== RHTO_04566, Ketol-acid reductoisomerase, Rhodotorula toruloides [M7XVW7] ==

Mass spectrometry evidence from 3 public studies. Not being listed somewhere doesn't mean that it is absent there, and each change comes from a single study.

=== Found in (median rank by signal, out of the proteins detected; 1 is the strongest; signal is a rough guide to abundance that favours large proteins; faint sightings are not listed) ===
cultured cells; rank 90 of 2800 (3 studies, 44 to 99)

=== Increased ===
adapted strain with 20 mmol/L H2O2 (171 h) vs parental strain without H2O2 (168 h), both in late stationary phase [Rhodotorula toruloides cells grown on xylose in batch bioreactors]: 1.6x (n=3)

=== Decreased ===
xylose vs glucose as sole carbon source [Rhodotorula toruloides CBS 14 cells grown in batch bioreactor cultures under nitrogen limitation]: 1.6x (n=3)
120 h stationary phase vs 48 h exponential phase [Rhodotorula toruloides cells grown on xylose in batch bioreactors]: 2.5x (n=3)
168 h late stationary phase vs 48 h exponential phase [Rhodotorula toruloides cells grown on xylose in batch bioreactors]: 2.6x (n=3)